# Proteins of human triple-negative breast cancer cells, untreated or treated with rocaglamide A [1-454 of 2272]

Cultured human triple-negative breast cancer cells, which lack estrogen, progesterone and HER2 receptors, were profiled either untreated or after 24 hours of rocaglamide A. Rocaglamide A is a flavagline natural product that clamps the RNA helicase eIF4A onto messenger RNA and so blocks cap-dependent translation initiation. This page pools both conditions to describe the overall protein content of the cells.

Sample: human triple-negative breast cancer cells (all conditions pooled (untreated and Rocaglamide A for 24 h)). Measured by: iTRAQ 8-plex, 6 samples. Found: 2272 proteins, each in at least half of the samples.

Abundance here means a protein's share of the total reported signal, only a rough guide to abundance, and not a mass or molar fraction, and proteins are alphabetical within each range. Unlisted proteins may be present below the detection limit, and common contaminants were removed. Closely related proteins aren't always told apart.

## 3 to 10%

| Gene name | Description |
| --- | --- |
| ACTG1 | Actin, cytoplasmic 2 |
| EEF1A1P5/EEF1A1 | Putative elongation factor 1-alpha-like 3 |

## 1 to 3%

| Symbol | Description |
| --- | --- |
| AHNAK | Neuroblast differentiation-associated protein AHNAK |
| FLNB | Filamin-B |
| H2BC21/H2BC3/H2BC17/… | Histone H2B type 2-E |
| HSP90AB1 | Heat shock protein HSP 90-beta |
| HSPA8 | Heat shock cognate 71 kDa protein |
| PKM | Pyruvate kinase PKM |
| PPIA | Peptidyl-prolyl cis-trans isomerase A |
| TUBA1B | Tubulin alpha-1B chain |
| TUBB4B | Tubulin beta-4B chain |
| VIM | Vimentin |

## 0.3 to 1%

| Gene | Protein |
| --- | --- |
| ACTN4 | Alpha-actinin-4 |
| ALDOA | Fructose-bisphosphate aldolase A |
| ANXA1 | Annexin A1 |
| ANXA2/ANXA2P2 | Annexin A2 |
| ANXA5 | Annexin A5 |
| CFL1 | Cofilin-1 |
| CLIC1 | Chloride intracellular channel protein 1 |
| CLTC | Clathrin heavy chain 1 |
| DYNC1H1 | Cytoplasmic dynein 1 heavy chain 1 |
| EEF1G | Elongation factor 1-gamma |
| EEF2 | Elongation factor 2 |
| EIF4A1 | Eukaryotic initiation factor 4A-I |
| ENO1 | Alpha-enolase |
| FLNA | Filamin-A |
| GAPDH | Glyceraldehyde-3-phosphate dehydrogenase |
| GDI2 | Rab GDP dissociation inhibitor beta |
| H1-4/H1-3 | Histone H1.4 |
| H2AZ2/H2AZ1 | Histone H2A.V |
| H3C15/H3-4/H3-3A/… | Histone H3.2 |
| H4C1 | Histone H4 |
| HNRNPD | Heterogeneous nuclear ribonucleoprotein D0 |
| HNRNPU | Heterogeneous nuclear ribonucleoprotein U |
| HSP90AA1 | Heat shock protein HSP 90-alpha |
| HSPA5 | Endoplasmic reticulum chaperone BiP |
| HSPD1 | 60 kDa heat shock protein, mitochondrial |
| KRT8 | Keratin, type II cytoskeletal 8 |
| LDHA | L-lactate dehydrogenase A chain |
| LGALS1 | Galectin-1 |
| MSN | Moesin |
| MYH9 | Myosin-9 |
| NCL | Nucleolin |
| NPM1 | Nucleophosmin |
| PFN1 | Profilin-1 |
| PGAM1/PGAM2 | Phosphoglycerate mutase 1 |
| PGK1 | Phosphoglycerate kinase 1 |
| PLEC | Plectin |
| PRDX1 | Peroxiredoxin-1 |
| RACK1 | Small ribosomal subunit protein RACK1 |
| RPL23 | Large ribosomal subunit protein uL14 |
| RPS18 | Small ribosomal subunit protein uS13 |
| RPSA | Small ribosomal subunit protein uS2 |
| S100A6 | Protein S100-A6 |
| SLC25A6 | ADP/ATP translocase 3 |
| STIP1 | Stress-induced-phosphoprotein 1 |
| TLN1 | Talin-1 |
| TPI1 | Triosephosphate isomerase |
| WDR1 | WD repeat-containing protein 1 |
| YWHAE | 14-3-3 protein epsilon |
| YWHAZ | 14-3-3 protein zeta/delta |

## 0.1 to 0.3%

| Symbol | Name |
| --- | --- |
| ACAT1 | Acetyl-CoA acetyltransferase, mitochondrial |
| ACLY | ATP-citrate synthase |
| ACTN1 | Alpha-actinin-1 |
| AHCY | Adenosylhomocysteinase |
| ANXA6 | Annexin A6 |
| ARHGDIA | Rho GDP-dissociation inhibitor 1 |
| ATIC | Bifunctional purine biosynthesis protein ATIC |
| ATP5F1A | ATP synthase F(1) complex subunit alpha, mitochondrial |
| ATP5F1B | ATP synthase F(1) complex subunit beta, mitochondrial |
| CAD | Multifunctional protein CAD |
| CALM3/CALM2/CALM1 | Calmodulin-3 |
| CANX | Calnexin |
| CAP1 | Adenylyl cyclase-associated protein 1 |
| CAPN2 | Calpain-2 catalytic subunit |
| CAVIN1 | Caveolae-associated protein 1 |
| CCN1 | CCN family member 1 |
| CCT2 | T-complex protein 1 subunit beta |
| CCT3 | T-complex protein 1 subunit gamma |
| CCT4 | T-complex protein 1 subunit delta |
| CCT5 | T-complex protein 1 subunit epsilon |
| CCT6A | T-complex protein 1 subunit zeta |
| CCT7 | T-complex protein 1 subunit eta |
| CCT8 | T-complex protein 1 subunit theta |
| CD44 | CD44 antigen |
| CSE1L | Exportin-2 |
| CTSD | Cathepsin D |
| DDX21 | Nucleolar RNA helicase 2 |
| DDX39B | Spliceosome RNA helicase DDX39B |
| DDX5 | Probable ATP-dependent RNA helicase DDX5 |
| DHX9 | ATP-dependent RNA helicase A |
| EEF1B2 | Elongation factor 1-beta |
| EEF1D | Elongation factor 1-delta |
| EHD1 | EH domain-containing protein 1 |
| EIF3A | Eukaryotic translation initiation factor 3 subunit A |
| EIF3B | Eukaryotic translation initiation factor 3 subunit B |
| EIF5A/EIF5AL1 | Eukaryotic translation initiation factor 5A-1 |
| FASN | Fatty acid synthase |
| G3BP1 | Ras GTPase-activating protein-binding protein 1 |
| GANAB | Neutral alpha-glucosidase AB |
| GARS1 | Glycine--tRNA ligase |
| GART | Trifunctional purine biosynthetic protein adenosine-3 |
| GLO1 | Lactoylglutathione lyase |
| GPI | Glucose-6-phosphate isomerase |
| GSTP1 | Glutathione S-transferase P |
| HNRNPA0 | Heterogeneous nuclear ribonucleoprotein A0 |
| HNRNPA1/HNRNPA1L2 | Heterogeneous nuclear ribonucleoprotein A1 |
| HNRNPA2B1 | Heterogeneous nuclear ribonucleoproteins A2/B1 |
| HNRNPC | Heterogeneous nuclear ribonucleoproteins C1/C2 |
| HNRNPH1 | Heterogeneous nuclear ribonucleoprotein H |
| HNRNPK | Heterogeneous nuclear ribonucleoprotein K |
| HNRNPM | Heterogeneous nuclear ribonucleoprotein M |
| HNRNPR | Heterogeneous nuclear ribonucleoprotein R |
| HSP90B1 | Endoplasmin |
| HSPA1B/HSPA1A | Heat shock 70 kDa protein 1B |
| HSPA4 | Heat shock 70 kDa protein 4 |
| HSPA9 | Stress-70 protein, mitochondrial |
| HSPE1 | 10 kDa heat shock protein, mitochondrial |
| HYOU1 | Hypoxia up-regulated protein 1 |
| IMPDH2 | Inosine-5'-monophosphate dehydrogenase 2 |
| IPO5 | Importin-5 |
| IQGAP1 | Ras GTPase-activating-like protein IQGAP1 |
| KPNB1 | Importin subunit beta-1 |
| KRT18 | Keratin, type I cytoskeletal 18 |
| KRT19 | Keratin, type I cytoskeletal 19 |
| KRT7 | Keratin, type II cytoskeletal 7 |
| LDHB | L-lactate dehydrogenase B chain |
| LMNA | Prelamin-A/C |
| LRPPRC | Leucine-rich PPR motif-containing protein, mitochondrial |
| MDH2 | Malate dehydrogenase, mitochondrial |
| MTHFD1 | C-1-tetrahydrofolate synthase, cytoplasmic |
| MYL6 | Myosin light polypeptide 6 |
| NAMPT | Nicotinamide phosphoribosyltransferase |
| NAP1L1 | Nucleosome assembly protein 1-like 1 |
| NME1 | Nucleoside diphosphate kinase A |
| NME2/NME2P1 | Nucleoside diphosphate kinase B |
| P4HB | Protein disulfide-isomerase |
| PABPC1 | Polyadenylate-binding protein 1 |
| PCBP1 | Poly(rC)-binding protein 1 |
| PCNA | Proliferating cell nuclear antigen |
| PDIA3 | Protein disulfide-isomerase A3 |
| PDIA4 | Protein disulfide-isomerase A4 |
| PEBP1 | Phosphatidylethanolamine-binding protein 1 |
| PFKP | ATP-dependent 6-phosphofructokinase, platelet type |
| PPA1 | Inorganic pyrophosphatase |
| PPIB | Peptidyl-prolyl cis-trans isomerase B |
| PPP1CA | Serine/threonine-protein phosphatase PP1-alpha catalytic subunit |
| PRDX3 | Thioredoxin-dependent peroxide reductase, mitochondrial |
| PRDX6 | Peroxiredoxin-6 |
| PRKDC | DNA-dependent protein kinase catalytic subunit |
| PSMD2 | 26S proteasome non-ATPase regulatory subunit 2 |
| PTBP1 | Polypyrimidine tract-binding protein 1 |
| RAB1B | Ras-related protein Rab-1B |
| RAN | GTP-binding nuclear protein Ran |
| RARS1 | Arginine--tRNA ligase, cytoplasmic |
| RHOA/RHOC | Transforming protein RhoA |
| RPL10 | Large ribosomal subunit protein uL16 |
| RPL11 | Large ribosomal subunit protein uL5 |
| RPL12 | Large ribosomal subunit protein uL11 |
| RPL13 | Large ribosomal subunit protein eL13 |
| RPL13A/RPL13AP3 | Large ribosomal subunit protein uL13 |
| RPL18 | Large ribosomal subunit protein eL18 |
| RPL28 | Large ribosomal subunit protein eL28 |
| RPL3 | Large ribosomal subunit protein uL3 |
| RPL4 | Large ribosomal subunit protein uL4 |
| RPL6 | Large ribosomal subunit protein eL6 |
| RPL7 | Large ribosomal subunit protein uL30 |
| RPL7A | Large ribosomal subunit protein eL8 |
| RPLP0 | Large ribosomal subunit protein uL10 |
| RPLP1 | Large ribosomal subunit protein P1 |
| RPLP2 | Large ribosomal subunit protein P2 |
| RPS11 | Small ribosomal subunit protein uS17 |
| RPS12 | Small ribosomal subunit protein eS12 |
| RPS13 | Small ribosomal subunit protein uS15 |
| RPS16 | Small ribosomal subunit protein uS9 |
| RPS17 | Small ribosomal subunit protein eS17 |
| RPS2 | Small ribosomal subunit protein uS5 |
| RPS23 | Small ribosomal subunit protein uS12 |
| RPS25 | Small ribosomal subunit protein eS25 |
| RPS3 | Small ribosomal subunit protein uS3 |
| RPS3A | Small ribosomal subunit protein eS1 |
| RPS4X | Small ribosomal subunit protein eS4, X isoform |
| RPS5 | Small ribosomal subunit protein uS7 |
| RPS7 | Small ribosomal subunit protein eS7 |
| RPS8 | Small ribosomal subunit protein eS8 |
| RPS9 | Small ribosomal subunit protein uS4 |
| SERPINH1 | Serpin H1 |
| SFPQ | Splicing factor, proline- and glutamine-rich |
| SLC25A3 | Solute carrier family 25 member 3 |
| SLC3A2 | Amino acid transporter heavy chain SLC3A2 |
| SPTAN1 | Spectrin alpha chain, non-erythrocytic 1 |
| SPTBN1 | Spectrin beta chain, non-erythrocytic 1 |
| TAGLN2 | Transgelin-2 |
| TALDO1 | Transaldolase |
| TARS1 | Threonine--tRNA ligase 1, cytoplasmic |
| TCP1 | T-complex protein 1 subunit alpha |
| TFRC | Transferrin receptor protein 1 |
| TGM2 | Protein-glutamine gamma-glutamyltransferase 2 |
| TKT | Transketolase |
| TNPO1 | Transportin-1 |
| TPM4/TPM2 | Tropomyosin alpha-4 chain |
| TPT1 | Translationally-controlled tumor protein |
| TUBA1C | Tubulin alpha-1C chain |
| TUBB | Tubulin beta chain |
| TXN | Thioredoxin |
| TXNRD1 | Thioredoxin reductase 1, cytoplasmic |
| UBA1 | Ubiquitin-like modifier-activating enzyme 1 |
| VCL | Vinculin |
| VCP | Transitional endoplasmic reticulum ATPase |
| VDAC1 | Non-selective voltage-gated ion channel VDAC1 |
| VDAC2 | Non-selective voltage-gated ion channel VDAC2 |
| XRCC5 | X-ray repair cross-complementing protein 5 |
| XRCC6 | X-ray repair cross-complementing protein 6 |

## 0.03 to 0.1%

| Symbol | Description |
| --- | --- |
| ACO1 | Cytoplasmic aconitate hydratase |
| ACTR2 | Actin-related protein 2 |
| ACTR3 | Actin-related protein 3 |
| AGPS | Alkyldihydroxyacetonephosphate synthase, peroxisomal |
| ALDH7A1 | Alpha-aminoadipic semialdehyde dehydrogenase |
| ANXA3 | Annexin A3 |
| AP2A1 | AP-2 complex subunit alpha-1 |
| AP2B1 | AP-2 complex subunit beta |
| ARCN1 | Coatomer subunit delta |
| ARF1/ARF3 | ADP-ribosylation factor 1 |
| ARF4 | ADP-ribosylation factor 4 |
| ARPC1B | Actin-related protein 2/3 complex subunit 1B |
| ARPC2 | Actin-related protein 2/3 complex subunit 2 |
| ATP1A1 | Sodium/potassium-transporting ATPase subunit alpha-1 |
| BANF1 | Barrier-to-autointegration factor |
| BZW1 | eIF5-mimic protein 2 |
| CACYBP | Calcyclin-binding protein |
| CALR | Calreticulin |
| CAPG | Macrophage-capping protein |
| CAPNS1 | Calpain small subunit 1 |
| CAPRIN1 | Caprin-1 |
| CAPZA1 | F-actin-capping protein subunit alpha-1 |
| CAV1 | Caveolin-1 |
| CBR1 | Carbonyl reductase [NADPH] 1 |
| CKAP4 | Cytoskeleton-associated protein 4 |
| CKAP5 | Cytoskeleton-associated protein 5 |
| CNDP2 | Cytosolic non-specific dipeptidase |
| CNN3 | Calponin-3 |
| COPA | Coatomer subunit alpha |
| COPB1 | Coatomer subunit beta |
| COPG1 | Coatomer subunit gamma-1 |
| CORO1C | Coronin-1C |
| COX5B | Cytochrome c oxidase subunit 5B, mitochondrial |
| CPNE1 | Copine-1 |
| CS | Citrate synthase, mitochondrial |
| CSTB | Cystatin-B |
| CTPS1 | CTP synthase 1 |
| CYCS | Cytochrome c |
| DARS1 | Aspartate--tRNA ligase, cytoplasmic |
| DDB1 | DNA damage-binding protein 1 |
| DDT/DDTL | D-dopachrome decarboxylase |
| DDX3X/DDX3Y | ATP-dependent RNA helicase DDX3X |
| DEK | Protein DEK |
| DHX15 | ATP-dependent RNA helicase DHX15 |
| DLD | Dihydrolipoyl dehydrogenase, mitochondrial |
| DTYMK | Thymidylate kinase |
| EDF1 | Endothelial differentiation-related factor 1 |
| EFTUD2 | 116 kDa U5 small nuclear ribonucleoprotein component |
| EIF2S1 | Eukaryotic translation initiation factor 2 subunit 1 |
| EIF2S3/EIF2S3B | Eukaryotic translation initiation factor 2 subunit 3 |
| EIF3C/EIF3CL | Eukaryotic translation initiation factor 3 subunit C |
| EIF3E | Eukaryotic translation initiation factor 3 subunit E |
| EIF3F | Eukaryotic translation initiation factor 3 subunit F |
| EIF3L | Eukaryotic translation initiation factor 3 subunit L |
| EIF4A3 | Eukaryotic initiation factor 4A-III |
| EIF4G1 | Eukaryotic translation initiation factor 4 gamma 1 |
| EIF4G2 | Eukaryotic translation initiation factor 4 gamma 2 |
| EIF4H | Eukaryotic translation initiation factor 4H |
| ELAVL1 | ELAV-like protein 1 |
| EPRS1 | Bifunctional glutamate/proline--tRNA ligase |
| ERP29 | Endoplasmic reticulum resident protein 29 |
| EZR | Ezrin |
| FUS | RNA-binding protein FUS |
| G6PD | Glucose-6-phosphate 1-dehydrogenase |
| GCN1 | Stalled ribosome sensor GCN1 |
| GFPT1 | Glutamine--fructose-6-phosphate aminotransferase [isomerizing] 1 |
| GLRX3 | Glutaredoxin-3 |
| GLUD1/GLUD2 | Glutamate dehydrogenase 1, mitochondrial |
| GNAI2 | Guanine nucleotide-binding protein G(i) subunit alpha-2 |
| GOT1 | Aspartate aminotransferase, cytoplasmic |
| GOT2 | Aspartate aminotransferase, mitochondrial |
| GSTO1 | Glutathione S-transferase omega-1 |
| HADHA | Trifunctional enzyme subunit alpha, mitochondrial |
| HINT1 | Adenosine 5'-monophosphoramidase HINT1 |
| HK1 | Hexokinase-1 |
| HLA-A | HLA class I histocompatibility antigen, A alpha chain |
| HMGA1 | High mobility group protein HMG-I/HMG-Y |
| HNRNPAB | Heterogeneous nuclear ribonucleoprotein A/B |
| HNRNPF | Heterogeneous nuclear ribonucleoprotein F |
| HNRNPL | Heterogeneous nuclear ribonucleoprotein L |
| HPCAL1 | Hippocalcin-like protein 1 |
| HSD17B10 | 3-hydroxyacyl-CoA dehydrogenase type-2 |
| HSP90AB4P | Putative heat shock protein HSP 90-beta 4 |
| HSPB1 | Heat shock protein beta-1 |
| HSPH1 | Heat shock protein 105 kDa |
| IARS1 | Isoleucine--tRNA ligase, cytoplasmic |
| ILF2 | Interleukin enhancer-binding factor 2 |
| ILF3 | Interleukin enhancer-binding factor 3 |
| IPO7 | Importin-7 |
| ISG15 | Ubiquitin-like protein ISG15 |
| ITGA3 | Integrin alpha-3 |
| ITGB1 | Integrin beta-1 |
| KPNA2 | Importin subunit alpha-1 |
| LAP3 | Cytosol aminopeptidase |
| LARS1 | Leucine--tRNA ligase, cytoplasmic |
| LASP1 | LIM and SH3 domain protein 1 |
| LMNB1 | Lamin-B1 |
| LRRC59 | Leucine-rich repeat-containing protein 59 |
| MACROH2A1 | Core histone macro-H2A.1 |
| MAP1B | Microtubule-associated protein 1B |
| MAP4 | Microtubule-associated protein 4 |
| MAPRE1 | Microtubule-associated protein RP/EB family member 1 |
| MATR3 | Matrin-3 |
| MCM2 | DNA replication licensing factor MCM2 |
| MDH1 | Malate dehydrogenase, cytoplasmic |
| MYL12A/MYL12B | Myosin regulatory light chain 12A |
| MYO1C | Unconventional myosin-Ic |
| MYOF | Myoferlin |
| NACA | Nascent polypeptide-associated complex subunit alpha, muscle-specific form |
| NCEH1 | Neutral cholesterol ester hydrolase 1 |
| NIBAN2 | Protein Niban 2 |
| NONO | Non-POU domain-containing octamer-binding protein |
| NPEPPS | Puromycin-sensitive aminopeptidase |
| NT5E | 5'-nucleotidase |
| NUTF2 | Nuclear transport factor 2 |
| OAT | Ornithine aminotransferase, mitochondrial |
| OLA1 | Obg-like ATPase 1 |
| PA2G4 | Proliferation-associated protein 2G4 |
| PAICS | Bifunctional phosphoribosylaminoimidazole carboxylase/phosphoribosylaminoimidazole succinocarboxamide synthetase |
| PARK7 | Parkinson disease protein 7 |
| PARP1 | Poly [ADP-ribose] polymerase 1 |
| PDCD6IP | Programmed cell death 6-interacting protein |
| PDIA6 | Protein disulfide-isomerase A6 |
| PGD | 6-phosphogluconate dehydrogenase, decarboxylating |
| PGM1 | Phosphoglucomutase-1 |
| PHB1 | Prohibitin 1 |
| PHB2 | Prohibitin-2 |
| PLIN3 | Perilipin-3 |
| PLP2 | Proteolipid protein 2 |
| PPME1 | Protein phosphatase methylesterase 1 |
| PPP2R1A | Serine/threonine-protein phosphatase 2A 65 kDa regulatory subunit A alpha isoform |
| PRDX2 | Peroxiredoxin-2 |
| PRDX5 | Peroxiredoxin-5, mitochondrial |
| PRKCSH | Glucosidase 2 subunit beta |
| PRMT1 | Protein arginine N-methyltransferase 1 |
| PRPF19 | Pre-mRNA-processing factor 19 |
| PRPF8 | Pre-mRNA-processing-splicing factor 8 |
| PSAP | Prosaposin |
| PSAT1 | Phosphoserine aminotransferase |
| PSMA1 | Proteasome subunit alpha type-1 |
| PSMA3 | Proteasome subunit alpha type-3 |
| PSMA4 | Proteasome subunit alpha type-4 |
| PSMA5 | Proteasome subunit alpha type-5 |
| PSMA6 | Proteasome subunit alpha type-6 |
| PSMB1 | Proteasome subunit beta type-1 |
| PSMB3 | Proteasome subunit beta type-3 |
| PSMB4 | Proteasome subunit beta type-4 |
| PSMC1 | 26S proteasome regulatory subunit 4 |
| PSMC2 | 26S proteasome regulatory subunit 7 |
| PSMC3 | 26S proteasome regulatory subunit 6A |
| PSMC5 | 26S proteasome regulatory subunit 8 |
| PSMD1 | 26S proteasome non-ATPase regulatory subunit 1 |
| PSMD11 | 26S proteasome non-ATPase regulatory subunit 11 |
| PSMD13 | 26S proteasome non-ATPase regulatory subunit 13 |
| PSMD3 | 26S proteasome non-ATPase regulatory subunit 3 |
| PSMD5 | 26S proteasome non-ATPase regulatory subunit 5 |
| PSME1 | Proteasome activator complex subunit 1 |
| PYGL | Glycogen phosphorylase, liver form |
| QARS1 | Glutamine--tRNA ligase |
| RAB11B/RAB11A | Ras-related protein Rab-11B |
| RAB7A | Ras-related protein Rab-7a |
| RAC2 | Ras-related C3 botulinum toxin substrate 2 |
| RBBP7 | Histone-binding protein RBBP7 |
| RCN1 | Reticulocalbin-1 |
| RNH1 | Ribonuclease inhibitor |
| RPL10A | Large ribosomal subunit protein uL1 |
| RPL14 | Large ribosomal subunit protein eL14 |
| RPL15 | Large ribosomal subunit protein eL15 |
| RPL17 | Large ribosomal subunit protein uL22 |
| RPL18A | Large ribosomal subunit protein eL20 |
| RPL19 | Large ribosomal subunit protein eL19 |
| RPL21 | Large ribosomal subunit protein eL21 |
| RPL22 | Large ribosomal subunit protein eL22 |
| RPL23A | Large ribosomal subunit protein uL23 |
| RPL26 | Large ribosomal subunit protein uL24 |
| RPL29 | Large ribosomal subunit protein eL29 |
| RPL31 | Large ribosomal subunit protein eL31 |
| RPL34 | Large ribosomal subunit protein eL34 |
| RPL35A | Large ribosomal subunit protein eL33 |
| RPL36 | Large ribosomal subunit protein eL36 |
| RPL38 | Large ribosomal subunit protein eL38 |
| RPL5 | Large ribosomal subunit protein uL18 |
| RPL8 | Large ribosomal subunit protein uL2 |
| RPL9 | Large ribosomal subunit protein uL6 |
| RPN1 | Dolichyl-diphosphooligosaccharide--protein glycosyltransferase subunit 1 |
| RPS10 | Small ribosomal subunit protein eS10 |
| RPS14 | Small ribosomal subunit protein uS11 |
| RPS15A | Small ribosomal subunit protein uS8 |
| RPS19 | Small ribosomal subunit protein eS19 |
| RPS20 | Small ribosomal subunit protein uS10 |
| RPS26/RPS26P11 | Small ribosomal subunit protein eS26 |
| RPS27A/UBA52/UBB/… | Ubiquitin-ribosomal protein eS31 fusion protein |
| RPS6 | Small ribosomal subunit protein eS6 |
| RRM2 | Ribonucleoside-diphosphate reductase subunit M2 |
| RTN4 | Reticulon-4 |
| RTRAF | RNA transcription, translation and transport factor protein |
| RUVBL1 | RuvB-like 1 |
| RUVBL2 | RuvB-like 2 |
| S100A10 | Protein S100-A10 |
| S100A11 | Protein S100-A11 |
| S100A4 | Protein S100-A4 |
| SAR1A | Small COPII coat GTPase SAR1A |
| SEPTIN9 | Septin-9 |
| SF3B3 | Splicing factor 3B subunit 3 |
| SHMT2 | Serine hydroxymethyltransferase, mitochondrial |
| SLC25A24 | Mitochondrial adenyl nucleotide antiporter SLC25A24 |
| SMAD5/SMAD1 | Mothers against decapentaplegic homolog 5 |
| SMS | Spermine synthase |
| SND1 | Staphylococcal nuclease domain-containing protein 1 |
| SNRNP200 | U5 small nuclear ribonucleoprotein 200 kDa helicase |
| SNRPB | Small nuclear ribonucleoprotein-associated proteins B and B' |
| SNRPD3 | Small nuclear ribonucleoprotein Sm D3 |
| SOD1 | Superoxide dismutase [Cu-Zn] |
| SRSF1 | Serine/arginine-rich splicing factor 1 |
| SRSF6 | Serine/arginine-rich splicing factor 6 |
| SSB | Lupus La protein |
| SSRP1 | FACT complex subunit SSRP1 |
| ST13/ST13P5/ST13P4 | Hsc70-interacting protein |
| STMN1 | Stathmin |
| STRAP | Serine-threonine kinase receptor-associated protein |
| SUMO2/SUMO4/SUMO3 | Small ubiquitin-related modifier 2 |
| SYNCRIP | Heterogeneous nuclear ribonucleoprotein Q |
| TMPO | Lamina-associated polypeptide 2, isoform alpha |
| TOP1 | DNA topoisomerase 1 |
| TOP2A | DNA topoisomerase 2-alpha |
| TPD52L2 | Tumor protein D54 |
| TRIM28 | Transcription intermediary factor 1-beta |
| TUBB6 | Tubulin beta-6 chain |
| TUFM | Elongation factor Tu, mitochondrial |
| TXNDC5 | Thioredoxin domain-containing protein 5 |
| U2AF2 | Splicing factor U2AF 65 kDa subunit |
| UAP1 | UDP-N-acetylhexosamine pyrophosphorylase |
| UBE2N/UBE2NL | Ubiquitin-conjugating enzyme E2 N |
| UBE2V2/UBE2V1 | Ubiquitin-conjugating enzyme E2 variant 2 |
| VARS1 | Valine--tRNA ligase |
| VPS35 | Vacuolar protein sorting-associated protein 35 |
| XPO1 | Exportin-1 |
| YWHAB | 14-3-3 protein beta/alpha |
| YWHAG | 14-3-3 protein gamma |
| YWHAQ | 14-3-3 protein theta |
| ZYX | Zyxin |

Cytoskeletal proteins lead the list: cytoplasmic actin, tubulins, vimentin, filamins and myosin-9, along with glycolytic enzymes such as pyruvate kinase, enolase, GAPDH and lactate dehydrogenase A. Chaperones HSP90 and HSC70 and the translation factors EEF1A1 and EEF2 are also among the most abundant. The high vimentin fits the mesenchymal-like character of many triple-negative breast cancer lines. Values are each protein's share of the total measured signal, not absolute amounts.